## Arabidopsis thaliana TUBB4 (Tubulin beta-4 chain) [P24636]

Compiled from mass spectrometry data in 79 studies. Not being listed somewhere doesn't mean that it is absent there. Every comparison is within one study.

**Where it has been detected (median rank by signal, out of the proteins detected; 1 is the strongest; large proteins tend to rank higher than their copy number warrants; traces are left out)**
- cell suspension culture  rank 250 of 4800 (1 study)
- cultured cells  rank 220 of 3500 (3 studies, 70 to 740)
- seedling (Arabidopsis thaliana with Actinacidiphila cocklensis)  rank 190 of 2400 (1 study)
- seedling (Arabidopsis thaliana with Actinacidiphila bryophytorum)  rank 190 of 2400 (1 study)
- mature pollen  rank 270 of 3700 (1 study)
- leaf  rank 310 of 2500 (15 studies, middle half 250 to 610)
- shoot  rank 400 of 3700 (5 studies, 120 to 1500)
- leaf epidermis (Arabidopsis thaliana with Fusarium graminearum)  rank 460 of 3600 (1 study)
- seedling  rank 570 of 3800 (17 studies, middle half 220 to 820)
- whole plant  rank 810 of 4600 (5 studies, 320 to 1900)
- rosette  rank 610 of 2500 (5 studies, 120 to 1400)
- root  rank 910 of 4800 (7 studies, 54 to 4100)
- seed  rank 530 of 1400 (3 studies, 340 to 1100)
- dry seed  rank 760 of 2800 (1 study)
- leaf trichomes  rank 540 of 940 (1 study)
- leaf epidermis  rank 1300 of 3700 (1 study)

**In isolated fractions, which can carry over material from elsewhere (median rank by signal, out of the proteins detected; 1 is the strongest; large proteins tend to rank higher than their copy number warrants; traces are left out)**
- cell suspension culture, soluble fraction  rank 58 of 6000 (1 study)
- pollen, mitochondria  rank 87 of 880 (1 study)
- leaf, Golgi apparatus  rank 100 of 730 (1 study)
- leaf nuclei, nuclear extract  rank 210 of 1600 (1 study)
- hypocotyl, cytosol  rank 310 of 2900 (1 study)
- shoot, thylakoids  rank 320 of 2600 (1 study)
- hypocotyl, membranes  rank 270 of 910 (1 study)
- cultured cells, clathrin-coated vesicles  rank 580 of 3400 (1 study)
- cotyledon, soluble fraction  rank 430 of 1800 (1 study)
- inflorescence, nuclei-enriched extract  rank 590 of 3200 (1 study)
- seed, monosomes  rank 840 of 6300 (1 study)
- seed, polysomes  rank 860 of 5300 (1 study)
- leaf, membranes  rank 620 of 2600 (1 study)
- leaf, thylakoid membranes  rank 600 of 2000 (1 study)
- chloroplasts  rank 840 of 3700 (1 study)
- root, plasma membrane  rank 1000 of 4800 (1 study)

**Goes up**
- seeds of Arabidopsis thaliana accession Col-0; imbibed (48 h) vs freshly harvested seeds, polysomal fraction: 3.2x (n=3)
- seeds of Arabidopsis thaliana accession Cvi-0; imbibed (48 h) vs after-ripened seeds, monosomal fraction: 4.5x (n=3)
- 6-day-old Arabidopsis thaliana Col-0 seedlings; lincomycin vs untreated, in Col-0: 2.1x (n=3)

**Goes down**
- chromatin-enriched fraction of 5-day-old etiolated Arabidopsis thaliana al6 mutant seedling shoots; jasmonic acid vs control medium: 3.8x (n=3)
- leaves of Arabidopsis thaliana; amiNAA10 knockdown vs wild type: 1.7x (n=3)
- seeds of Arabidopsis thaliana accession Cvi-0 vs seeds of Arabidopsis thaliana accession Col-0; Cvi-0 vs Col-0, imbibed seeds, polysomal fraction: 2.8x (n=3)
- whole seedlings of Arabidopsis thaliana Col-0 grown 3 days in the dark; 24 h white light vs 0 h (etiolated): 2x (n=3)
- whole seedlings of Arabidopsis thaliana Col-0 grown 3 days in the dark; 48 h white light vs 0 h (etiolated): 1.7x (n=3)
- whole seedlings of Arabidopsis thaliana Col-0 grown 3 days in the dark; 72 h white light vs 0 h (etiolated): 1.9x (n=3)
- whole seedlings of Arabidopsis thaliana Col-0 grown 3 days in the dark; 96 h white light vs 0 h (etiolated): 1.6x (n=3)
- Arabidopsis thaliana plants; carbon starvation vs control with carbon, in atg7 knockout: 1.5x (n=4)

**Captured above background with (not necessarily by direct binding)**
- ADP-ribose affinity pull-downs from leaves of Arabidopsis thaliana plants expressing dexamethasone-inducible AvrRpm1-HA, treated with dexamethasone; functional Af1521 macro domain vs non-functional G42E macro domain pull-down: quantified only in Af1521 macro (n=3)
- anti-GFP pull-downs from leaves of adult Arabidopsis thaliana plants inoculated with Pseudomonas syringae pv. tomato DC3000 (HopZ1a); YFP-RH3 pull-down vs untransformed control, Pst DC3000 (HopZ1a) inoculated: 3.3x (n=3)
- anti-GFP pull-downs from 7-day-old Arabidopsis thaliana seedlings expressing AP-3β-GFP vs anti-GFP pull-downs from 7-day-old Arabidopsis thaliana seedlings expressing GFP; AP-3β-GFP pull-down vs GFP alone: 2.9x (n=2)
- anti-GFP pull-downs from three-week-old Arabidopsis thaliana plants; SWP73B-YFP pull-down vs YFP-only control: 3.4x (n=6)
- anti-GFP pull-downs from three-week-old Arabidopsis thaliana plants; SWP73A-YFP pull-down vs YFP-only control: 2.3x (n=6)
- anti-GFP pull-downs from 3-week-old Arabidopsis thaliana plants; AtMC3-GFP pull-down vs wild-type (no GFP) pull-down, both well-watered: 2.5x (n=4)
- anti-GFP pull-downs from 3-week-old Arabidopsis thaliana plants; AtMC3-GFP pull-down vs wild-type (no GFP) pull-down, both after water withdrawal for 5 days: 3.2x (n=4)